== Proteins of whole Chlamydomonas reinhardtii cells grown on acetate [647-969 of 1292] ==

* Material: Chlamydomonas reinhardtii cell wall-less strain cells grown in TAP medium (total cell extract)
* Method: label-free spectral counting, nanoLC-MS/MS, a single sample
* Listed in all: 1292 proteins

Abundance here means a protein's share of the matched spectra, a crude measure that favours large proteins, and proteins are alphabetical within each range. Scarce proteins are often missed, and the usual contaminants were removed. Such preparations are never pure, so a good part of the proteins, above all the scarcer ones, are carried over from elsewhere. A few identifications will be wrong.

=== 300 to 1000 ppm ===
Inner membrane ALBINO3-like protein 2, chloroplastic (ALB3.2) [Q8LKI3]; Predicted protein (APE1) [A8JF87]; Acetylornithine aminotransferase (ARG9) [A8J933]; ATPase ARSA1 (ARSA1) [A8JGB0]; Mitochondrial F1F0 ATP synthase associated 14.3 kDa protein (ASA5) [A8J6F2]; Mitochondrial F1F0 ATP synthase associated 10.0 kDa protein (ASA8) [A8J1J8]; ATP synthase subunit 6 (ATP6) [Q8H2C1]; Biotin carboxyl carrier protein of acetyl-CoA carboxylase (BCC1) [A8JDA7]; T-complex protein 1, alpha subunit (CCT1) [A8IIP9]; Light-independent protochlorophyllide reductase subunit B (chlB) [P36437]; Mg-protoporphyrin IX chelatase (CHLI2) [A8IKQ6]; SNF2 superfamily protein (CHLREDRAFT_135484) [Q4JLR9]; CYTOSOL_AP domain-containing protein (CHLRE_01g007700v5) [A0A2K3E592]; TOG domain-containing protein (CHLRE_01g015600v5) [A0A2K3E5R0]; RNA helicase (CHLRE_01g021600v5) [A0A2K3E652]; PKS_ER domain-containing protein (CHLRE_01g035350v5) [A0A2K3E708]; Uncharacterized protein (CHLRE_01g061077v5) [A8JCS8]; NmrA-like domain-containing protein (CHLRE_02g142146v5) [A8JDK2]; tRNA-binding domain-containing protein (CHLRE_03g145967v5) [A0A2K3DVD7].
STI1 domain-containing protein (CHLRE_03g189950v5) [A0A2K3DY96]; Thiol methyltransferase 2 (CHLRE_04g215600v5) [A0A2K3DTR3]; Cation_ATPase_N domain-containing protein (CHLRE_05g242350v5) [A0A2K3DSH1]; Thioredoxin domain-containing protein (CHLRE_05g243050v5) [A0A2K3DSC9]; Aspartate aminotransferase (CHLRE_06g257950v5) [A0A2K3DMH6]; Lysine--tRNA ligase (CHLRE_06g296250v5) [A0A2K3DQL0]; Uncharacterized protein (CHLRE_07g339050v5) [A8ITH3]; DFDF domain-containing protein (CHLRE_08g378000v5) [A0A2K3DHU8]; Acetyltransferase component of pyruvate dehydrogenase complex (CHLRE_09g386735v5) [A0A2K3DCF4]; Uncharacterized protein (CHLRE_09g397200v5) [A0A2K3DD34]; GBF-interacting protein 1 N-terminal domain-containing protein (CHLRE_09g397549v5) [A0A2K3DEQ6]; ATP phosphoribosyltransferase (CHLRE_09g410650v5) [A0A2K3DFM2]; MI domain-containing protein (CHLRE_09g415800v5) [A0A2K3DG12]; AA_TRNA_LIGASE_II domain-containing protein (CHLRE_10g421600v5) [A0A2K3D985]; S1 motif domain-containing protein (CHLRE_10g428750v5) [A0A2K3D9Q2]; Maltose O-acetyltransferase (CHLRE_10g454150v5) [A0A2K3DBE2]; Amidohydro-rel domain-containing protein (CHLRE_11g467550v5) [A0A2K3D822]; Enoyl reductase (ER) domain-containing protein (CHLRE_11g476550v5) [A8J6Y3]; Uncharacterized protein (CHLRE_11g481500v5) [A0A2K3D8R8].
Guanine nucleotide-binding protein subunit beta-like protein (CHLRE_12g495650v5) [A0A2K3D224]; Uncharacterized protein (CHLRE_12g499800v5) [A0A2K3D3A4]; Protein TIC 40, chloroplastic (CHLRE_12g508000v5) [A0A2K3D2S0]; Uncharacterized protein (CHLRE_12g532100v5) [A0A2K3D4W3]; Peptidylprolyl isomerase (CHLRE_12g534700v5) [A0A2K3D521]; Peptidyl-prolyl cis-trans isomerase (CHLRE_12g544114v5) [A0A2K3D6P0]; Uncharacterized protein (CHLRE_12g549350v5) [A0A2K3D6A0]; leucine--tRNA ligase (CHLRE_13g578451v5) [A0A2K3D070]; SAP domain-containing protein (CHLRE_15g635650v5) [A0A0M5MUP5]; VID27 domain-containing protein (CHLRE_16g657550v5) [A0A2K3CTA4]; Myosin heavy chain (CHLRE_16g658650v5) [A0A2K3CTD1]; High mobility group protein (CHLRE_16g672300v5) [A8J3F0]; Acyl-coenzyme A oxidase (CHLRE_16g687350v5) [A0A2K3CUM5]; Acyl-coenzyme A oxidase (CHLRE_16g689050v5) [A0A2K3CU56]; GPR1/FUN34/yaaH family protein (CHLRE_17g702900v5) [A0A2K3CP17]; GPR1/FUN34/yaaH family protein (CHLRE_17g702950v5) [A0A2K3CP19]; PCI domain-containing protein (CHLRE_17g708300v5) [A0A2K3CPH2]; Glutathione synthetase (CHLRE_17g708800v5) [A0A2K3CPI0]; Uncharacterized protein (CHLRE_17g712300v5) [A0A2K3CPR2].
Uncharacterized protein (CHLRE_17g744147v5) [A0A2K3CS00]; ATP-grasp domain-containing protein (CHLRE_18g749497v5) [A0A2K3CNK2]; Coatomer subunit zeta (COPZ1) [A8JET7]; Cytochrome c oxidase 11 kD subunit (COX5C) [A8J7H8]; Calcium-dependent protein kinase (CrCDPK1) [A8IHF4]; Peptidyl-prolyl cis-trans isomerase (CYN19-3) [A8HUU9]; 3,8-divinyl protochlorophyllide a 8-vinyl reductase (DVR1) [A8HMQ3]; UDP-glucose 4-epimerase like protein (EZY4) [A2PZB5]; Gamma carbonic anhydrase (Gclp1) [Q6S7R7]; Geranylgeranyl diphosphate synthase (GGPS) [A8JHU6]; Glycosyl hydrolase (GHL1) [A8IEM7]; NADH:ubiquinone oxidoreductase B16.6 subunit (NUOB16) [Q6UP32]; Histone H2B.3 (P54346); Phosphate acetyltransferase (PAT2) [A8IZZ9]; Cytochrome b6-f complex iron-sulfur subunit, chloroplastic (petC) [P49728]; Phosphofructokinase family protein (PFK1) [A8HX70]; Prohibitin (PHB1) [A8I8V6]; Proteasome subunit alpha type (POA3) [A8ID63]; Proteasome subunit alpha type (POA6) [A8IN95].
30S ribosomal protein S15 (PRPS15) [A8HWZ8]; Plastid ribosomal protein S6 (PRPS6) [A8J5Y7]; Photosystem I reaction center subunit psaK, chloroplastic (PSAK) [P14225]; Pyruvate carboxylase (PYC1) [A8HXT4]; Large ribosomal subunit protein uL16c (rpl16) [P05726]; SR protein factor (RSZ22) [A8J4I2]; Protein transport protein Sec61 subunit beta (SEC61B) [A8I6P9]; Septin-like protein (SEP1) [A8IYS5]; Ras-related protein YPTC6 (YPTC6) [Q39572].

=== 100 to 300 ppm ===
Serine glyoxylate aminotransferase (A8JFY9); Ascorbate peroxidase (apx1) [O49822]; ADP-ribosylation factor-like protein 3 (ARL3) [A8ISN6]; F1F0 ATP synthase epsilon subunit (ATP15) [A8ICT4]; Mitochondrial F1F0 ATP synthase, delta subunit (ATP4) [A8J9X1]; V-type proton ATPase subunit (ATPvD1) [A8IDY0]; V-type proton ATPase subunit H (ATPvH) [A8HQ97]; Carbonic anhydrase 3 (CAH3) [Q39588]; Cysteine endopeptidase (CEP2) [A8I5R9]; PsbP C-terminal domain-containing protein (CGL30) [A8IXU9]; Uncharacterized protein (CGL52) [A8IVH2]; Uncharacterized protein (CGL59) [A8J209]; Chlorophyll synthetase (CHLG) [A8JFJ1]; Light-independent protochlorophyllide reductase subunit N (chlN) [A0A218N898]; Predicted protein (CHLREDRAFT_156470) [A8IHL6]; Predicted protein (CHLREDRAFT_192728) [A8J853]; Predicted protein (CHLREDRAFT_56785) [A8IWJ6]; Uncharacterized protein (CHLRE_01g004450v5) [A0A2K3E4Y0]; DJ-1_PfpI domain-containing protein (CHLRE_01g004900v5) [A0A2K3E4Y8]; MPN domain-containing protein (CHLRE_01g011500v5) [A0A2K3E5K0]; Peptidylprolyl isomerase (CHLRE_01g012150v5) [A0A2K3E5I4]; Uncharacterized protein (CHLRE_01g013350v5) [A8HPE9]; Probable bifunctional methylthioribulose-1-phosphate dehydratase/enolase-phosphatase E1 (CHLRE_01g016528v5) [A0A2K3E5R9]; Peptidase_M3 domain-containing protein (CHLRE_01g023350v5) [A0A2K3E673]; T-complex protein 1 subunit eta (CHLRE_01g026550v5) [A0A2K3E6E9]; Uncharacterized protein (CHLRE_01g026600v5) [A8HQ77]; FAD-binding domain-containing protein (CHLRE_01g026900v5) [A0A2K3E6F5]; Importin N-terminal domain-containing protein (CHLRE_01g034000v5) [A0A2K3E702]; Serine/threonine-protein phosphatase (CHLRE_01g050850v5) [A0A2K3E829].
Thioredoxin reductase (CHLRE_01g054150v5) [A0A2K3E888]; Paladin (CHLRE_01g054800v5) [A0A2K3E8A8]; OBG-type G domain-containing protein (CHLRE_01g058886v5) [A0A2K3E8F6]; Histidinol dehydrogenase, chloroplastic (CHLRE_02g077350v5) [A0A2K3E0A8]; Uncharacterized protein (CHLRE_02g077401v5) [A0A2K3E099]; Pherophorin domain-containing protein (CHLRE_02g077550v5) [A8IA98]; Dynamin-related GTPase (CHLRE_02g079550v5) [A0A2K3E0G2]; Uncharacterized protein (CHLRE_02g079800v5) [A0A2K3E0I6]; NTF2 domain-containing protein (CHLRE_02g092400v5) [A0A2K3E1D1]; DUF2470 domain-containing protein (CHLRE_02g098250v5) [A8I247]; RRM domain-containing protein (CHLRE_02g101950v5) [A0A2K3E2C0]; Uncharacterized protein (CHLRE_02g111800v5) [A0A2K3E312]; Chloroplast lumenal protein (CHLRE_02g141100v5) [A8J0N1]; Thioredoxin domain-containing protein (CHLRE_02g142351v5) [A0A2K3E434]; Pyruvate kinase (CHLRE_02g147900v5) [A0A2K3E3L1]; Uncharacterized protein (CHLRE_03g145507v5) [A8J311]; Chorismate synthase (CHLRE_03g145747v5) [A0A2K3DVB7]; RRF domain-containing protein (CHLRE_03g156050v5) [A0A2K3DW10]; pyruvate decarboxylase (CHLRE_03g165700v5) [A0A2K3DWR0]; ANK_REP_REGION domain-containing protein (CHLRE_03g173350v5) [A0A2K3DX75]; SAP domain-containing protein (CHLRE_03g176100v5) [A8IDY8]; TIP120 domain-containing protein (CHLRE_03g177053v5) [A0A2K3DXH4]; HDAC_interact domain-containing protein (CHLRE_03g180800v5) [A0A2K3DXQ9]; RNA cytidine acetyltransferase (CHLRE_03g192850v5) [A0A2K3DYI2]; Thylakoid lumen protein (CHLRE_03g198850v5) [A8IXV0]; Dihydroorotate dehydrogenase (quinone), mitochondrial (CHLRE_03g199423v5) [A0A2K3DZJ5]; RNA helicase (CHLRE_03g199647v5) [A0A2K3DZM1]; Oxysterol binding protein (CHLRE_03g199759v5) [A8JBN8]; Uncharacterized protein (CHLRE_03g200250v5) [A8IXQ5].
Phosphoribosylaminoimidazole-succinocarboxamide synthase, chloroplastic (CHLRE_03g202113v5) [A8JBQ5]; Aamy domain-containing protein (CHLRE_03g207713v5) [A0A2K3DZS6]; Uncharacterized protein (CHLRE_04g213250v5) [A0A2K3DTW7]; Uncharacterized protein (CHLRE_04g221400v5) [A8ISV8]; Uncharacterized protein (CHLRE_04g226850v5) [A0A2K3DUQ0]; Pyr_redox_2 domain-containing protein (CHLRE_05g232200v5) [A0A2K3DS00]; Glutamine amidotransferase type-2 domain-containing protein (CHLRE_05g234638v5) [A0A2K3DSL4]; T-complex protein 1 subunit delta (CHLRE_05g234639v5) [A0A2K3DSK9]; diaminopimelate epimerase (CHLRE_05g237400v5) [A0A2K3DT07]; Uncharacterized protein (CHLRE_05g247950v5) [A8I5S5]; OBG-type G domain-containing protein (CHLRE_06g252450v5) [A0A2K3DM13]; J domain-containing protein (CHLRE_06g260350v5) [A0A2K3DMQ4]; Uncharacterized protein (CHLRE_06g260950v5) [A0A2K3DMQ6]; SAM_MT_RSMB_NOP domain-containing protein (CHLRE_06g273413v5) [A0A2K3DNJ8]; ABC transporter domain-containing protein (CHLRE_06g273750v5) [A0A2K3DNK1]; Fe/B12 periplasmic-binding domain-containing protein (CHLRE_06g278168v5) [A0A2K3DP07]; Uncharacterized protein (CHLRE_06g285401v5) [A0A2K3DPX1]; Nucleotide-diphospho-sugar transferase domain-containing protein (CHLRE_06g288500v5) [A8J2E5]; PKS_ER domain-containing protein (CHLRE_06g297400v5) [A0A2K3DQP6]; Reticulon-like protein (CHLRE_06g308950v5) [A0A2K3DRI8]; Uncharacterized protein (CHLRE_07g316000v5) [A8I6D1]; PPDK_N domain-containing protein (CHLRE_07g319300v5) [A0A2K3DIY0]; Nucleoside diphosphate kinase (CHLRE_07g325734v5) [A0A2K3DJF1]; WH1 domain-containing protein (CHLRE_07g339250v5) [A0A2K3DKF3]; bPH_2 domain-containing protein (CHLRE_08g358540v5) [A0A2K3DG80]; CPSF_A domain-containing protein (CHLRE_08g372800v5) [A0A2K3DHC5]; Pribosyltran_N domain-containing protein (CHLRE_08g378850v5) [A0A2K3DHX3]; Uncharacterized protein (CHLRE_08g380201v5) [A0A2K3DHZ1]; RNA-editing substrate-binding complex 6 protein domain-containing protein (CHLRE_09g386200v5) [A0A2K3DCD9].
ARF-GAP protein (CHLRE_09g386550v5) [A8J1B8]; Kinesin-like protein (CHLRE_09g386700v5) [A0A2K3DCE9]; SAC domain-containing protein (CHLRE_09g388750v5) [A0A2K3DDN4]; phenylalanine--tRNA ligase (CHLRE_09g389430v5) [A8J168]; Peptidase_M43 domain-containing protein (CHLRE_09g391801v5) [A0A2K3DE90]; DUF3707 domain-containing protein (CHLRE_09g396100v5) [A0A2K3DD77]; GYF domain-containing protein (CHLRE_09g396326v5) [A0A2K3DEK7]; Armadillo-like repeats domain-containing protein (CHLRE_09g402950v5) [A0A2K3DCP5]; Thylakoid lumenal 17.4 kDa protein, chloroplastic (CHLRE_09g404000v5) [A0A2K3DCL9]; Uncharacterized protein (CHLRE_09g405050v5) [A0A2K3DCJ3]; CobW C-terminal domain-containing protein (CHLRE_09g406983v5) [A0A2K3DFC4]; Uroporphyrinogen-III synthase (CHLRE_09g409100v5) [A0A2K3DFI1]; Uncharacterized protein (CHLRE_09g409850v5) [A8J4M0]; Uncharacterized protein (CHLRE_09g416800v5) [A8J525]; Rhodanese domain-containing protein (CHLRE_09g416850v5) [A0A2K3DG19]; Uncharacterized protein (CHLRE_10g428050v5) [A0A2K3D9M9]; Uncharacterized protein (CHLRE_10g434200v5) [A8IAV8]; Probable M18 family aminopeptidase 2 (CHLRE_10g435300v5) [A0A2K3DA52]; Uncharacterized protein (CHLRE_10g439900v5) [A0A2K3DAF7]; Chlorophyll a-b binding protein, chloroplastic (CHLRE_10g454734v5) [A0A2K3DBG0]; Protein kinase domain-containing protein (CHLRE_10g457700v5) [A0A2K3DBM5]; ACT domain-containing protein (CHLRE_10g458500v5) [A0A2K3DBP3]; Chloroplast Flu-like protein short form (CHLRE_10g460050v5) [Q64FN7]; SnoaL-like domain-containing protein (CHLRE_11g478100v5) [A8J728]; Protein kinase domain-containing protein (CHLRE_12g483650v5) [A0A2K3D1N2]; Alpha_adaptinC2 domain-containing protein (CHLRE_12g488850v5) [A0A2K3D282]; Uncharacterized protein (CHLRE_12g497350v5) [A0A2K3D3G3]; Regulator of chromosome condensation (CHLRE_12g498450v5) [A8JGJ7]; Phosphoribosylaminoimidazole carboxylase, eukaryotic-type (CHLRE_12g503300v5) [A8IJJ8].
2-C-methyl-D-erythritol 2,4-cyclodiphosphate synthase (CHLRE_12g503550v5) [A8IJL3]; ARID domain-containing protein (CHLRE_12g508050v5) [A0A2K3D2T6]; Peptidase M20 dimerisation domain-containing protein (CHLRE_12g508500v5) [A8IKB4]; Protein translocase subunit SecA (CHLRE_12g517900v5) [A0A2K3D3X9]; Tryptophan--tRNA ligase, cytoplasmic (CHLRE_12g522350v5) [A8J5U1]; 3-hydroxybutyryl-CoA dehydrogenase (CHLRE_12g534350v5) [A0A2K3D509]; RRM domain-containing protein (CHLRE_12g560300v5) [A0A2K3D5I3]; Uncharacterized protein (CHLRE_13g565400v5) [A0A2K3CZ82]; Adenylosuccinate lyase (CHLRE_13g565450v5) [A0A2K3CZ88]; RRM domain-containing protein (CHLRE_13g566700v5) [A0A2K3CZB9]; Uncharacterized protein (CHLRE_13g573400v5) [A8HSV0]; PCI domain-containing protein (CHLRE_13g581450v5) [A0A2K3D0E5]; N-acetyltransferase domain-containing protein (CHLRE_13g586450v5) [A8HUK8]; Rhodanese domain-containing protein (CHLRE_13g602650v5) [A0A2K3D1A1]; Uncharacterized protein (CHLRE_13g603850v5) [A0A2K3D1B5]; Aldehyde dehydrogenase domain-containing protein (CHLRE_13g605650v5) [A8JAX9]; Sulfurtransferase (CHLRE_13g607050v5) [A0A2K3D1J4]; NAD(P)-binding domain-containing protein (CHLRE_13g608000v5) [A0A2K3D1L4]; FK506-binding protein (CHLRE_14g616100v5) [A0A2K3CXM5]; ATP-dependent Clp protease proteolytic subunit (CHLRE_14g619100v5) [A0A2K3CXW8]; Proteasome endopeptidase complex (CHLRE_14g619550v5) [A0A2K3CXW0]; Thioredoxin domain-containing protein (CHLRE_14g624201v5) [A0A2K3CY77]; ABC transporter domain-containing protein (CHLRE_15g637761v5) [A0A2K3CWL4]; Iron-sulfur cluster assembly protein (CHLRE_15g643600v5) [A0A2K3CWZ1]; UDP-3-O-acyl-N-acetylglucosamine deacetylase (CHLRE_16g653350v5) [A0A2K3CSZ9]; Suppressor of forked domain-containing protein (CHLRE_16g670300v5) [A0A2K3CU98]; RRM domain-containing protein (CHLRE_16g674250v5) [A0A2K3CVI3]; Glucose-6-phosphate 1-epimerase (CHLRE_16g677450v5) [A0A2K3CVA1]; Importin N-terminal domain-containing protein (CHLRE_16g685901v5) [A0A2K3CUQ9].
Uncharacterized protein (CHLRE_16g687300v5) [A0A2K3CUL8]; Reticulon-like protein (CHLRE_16g689087v5) [A8JAH1]; Acyl-CoA oxidase (CHLRE_16g695100v5) [A0A2K3CS90]; EF-hand and p25-alpha domain containg protein (CHLRE_17g697500v5) [A8IQV3]; Prolyl endopeptidase (CHLRE_17g697650v5) [A0A2K3CNQ9]; Phosphate acetyltransferase (CHLRE_17g699000v5) [A0A2K3CNT1]; Uncharacterized protein (CHLRE_17g706600v5) [A0A2K3CPA4]; Uncharacterized protein (CHLRE_17g707900v5) [A8IR98]; Pyr_redox_2 domain-containing protein (CHLRE_17g712100v5) [A0A2K3CPN0]; Thioredoxin domain-containing protein (CHLRE_17g715500v5) [A8JDA2]; Uncharacterized protein (CHLRE_17g722750v5) [A8J6H7]; Uncharacterized protein (CHLRE_17g723250v5) [A0A2K3CQG3]; Glucosidase 2 subunit beta (CHLRE_17g725350v5) [A0A2K3CQK9]; Regulator of chromosome condensation (CHLRE_17g742200v5) [A8JEA7]; glutathione transferase (CHLRE_17g742300v5) [A0A2K3CRU8]; thioredoxin-dependent peroxiredoxin (CHLRE_17g743897v5) [A0A2K3CRX7]; DUF1336 domain-containing protein (CHLRE_17g745697v5) [A0A2K3CS36]; Proteasome subunit beta (CHLRE_26g756797v5) [A0A2K3CN11]; Ser/thr kinase (CK1) [A8IYG8]; ATP-dependent Clp protease proteolytic subunit (CLPR3) [A8IH07]; Carbamoyl phosphate synthase, small subunit (CMPS1) [A8IMN5]; Coatomer subunit delta (COPD1) [A8I901]; Mitochondrial cytochrome c oxidase subunit (COX12) [A8IN92]; Cytochrome c oxidase subunit II (cox2a) [Q9AU05]; Calvin cycle protein CP12, chloroplastic (CP12) [A6Q0K5]; Cytochrome b5 protein (CYB5_1) [A8J8L3]; Peptidyl-prolyl cis-trans isomerase, cyclophilin-type (CYN40) [A8HN48]; Cytoplasmic dynein 2 heavy chain 1 (DHC1B) [Q9SMH5]; Eukaryotic initiation factor (EIF2G) [A8I232].
Eukaryotic translation initiation factor 3 subunit E (EIF3E) [A8JGK5]; Eukaryotic translation initiation factor 6 (EIF6A) [A8HUE0]; Eukaryotic release factor 1 (ERF1) [Q8VZZ5]; Obg-like ATPase 1 (FAP204) [A8I495]; Flagellar associated protein (FAP224) [A8IP37]; Ferritin (Fer1) [Q8LRU1]; Peptidylprolyl isomerase (FKB12) [A8HUK0]; Peptidylprolyl isomerase (FKB16-3) [A8IW09]; Glycine cleavage system H protein (GCSH) [A8HYD5]; Glutathione peroxidase-like peroxiredoxin GPX5 (GPX5) [O22448]; Glutamate--cysteine ligase (GSH1) [A8IA77]; Histone H4 (H4-I) [P50566]; Histidinol phosphate aminotransferase (HIS5) [A8J3D3]; Homoserine kinase (HSK1) [A8I826]; Heat shock protein 22E (HSP22E) [A8HNU9]; GrpE protein homolog (MGE1) [A8JES1]; Mitochondrial ribosomal protein L29 (MRPL29) [A8HXM1]; Nucleic acid binding protein (Nab1) [Q8GV23]; NADH dehydrogenase [ubiquinone] 1 alpha subcomplex subunit 12 (NUO13) [Q6UP31]; NADH:ubiquinone oxidoreductase 17 kDa subunit (NUO17) [A8J843]; Mitochondrial NADH:ubiquinone oxidoreductase 19 kDa subunit (NUOP3) [Q6QAY1]; Mitochondrial NADH:ubiquinone oxidoreductase 16 kDa subunit (NUOP5) [Q6QAY0]; Phosphofructokinase family protein (PFK2) [A8IYM0]; Plasma membrane ATPase (PMA2) [Q93Z22]; Chloroplast polyribonucleotide phosphorylase (PNP) [Q1G2Y1]; Proteasome subunit alpha type (POA1) [A8IRE2]; Proteasome subunit alpha type (POA5) [A8J6K9]; Phosphoenolpyruvate carboxylase 1 (Ppc1) [P81831]; Phosphoenolpyruvate carboxylase 2 (Ppc2) [Q6R2V6].
Plastid ribosomal protein L11 (PRPL11) [A8ICE4]; 50S ribosomal protein L31 (PRPL31) [A8J3Z3]; Plastid ribosomal protein L32 (PRPL32) [A8IUC3]; Plastid ribosomal protein S13 (PRPS13) [A8JDP6]; Photosystem I reaction center subunit N (PSAN) [Q9AXJ2]; Lumen targeted protein (PSBP6) [A8IHH9]; Ubiquinol oxidase (PTOX2) [A8IEF7]; Exon junction complex protein (PYM1) [A8J1Y0]; Dynein 8 kDa light chain, flagellar outer arm (Q39580); Mitochondrial ubiquinol-cytochrome c oxidoreductase subunit 9 (QCR9) [A8JC51]; mRNA export protein (RAE1) [A8J980]; Photosystem-II repair protein (REP27) [A1YSB4]; Ribonucleoside-diphosphate reductase (RIR1) [A8JDR3]; Ribose-5-phosphate isomerase (RPI1) [A8IRQ1]; 26S proteasome regulatory subunit (RPN8) [A8J8V5]; DNA-directed RNA polymerase subunit (rpoC1) [A0A218N8D6]; 40S ribosomal protein S12 (RPS12) [A8J9T0]; Ribosomal protein S23 (RPS23) [A8IJQ4]; 26S proteasome regulatory subunit (RPT4) [A8IR41]; Sar-type small GTPase (SAR1) [A8JC30]; Succinate dehydrogenase subunit b560 (SDH3) [A8HPU2]; COP-II coat subunit (SEC13) [A8JD99]; Protein transport protein SEC23 (SEC23A) [A8JH39]; SURF1-like protein (SHY1) [A8JF96]; E3 ubiquitin ligase (SKP1) [A8IJ79]; Subunit of the signal recognition particle (SRP72) [A8JH66]; 4-alpha-glucanotransferase (STA11) [A8JH52]; Iron-sulfur cluster assembly protein (SUFD) [A8JHB2]; Predicted protein (TEF16) [A8I6C1].
Rieske [2Fe-2S] protein (TEF5) [A8J4Q7]; Translocase of chloroplast 34 homolog, chloroplastic (TOC34) [A8HYJ1]; 40 kDa translocon at mitochondrial outer envelope membrane (TOM40) [A8ICB0]; Uncoupling protein (UCP1) [A8J1X0]; Uroporphyrinogen decarboxylase (UROD1) [A8JC21]; Exportin (XPO1) [A8J2W2].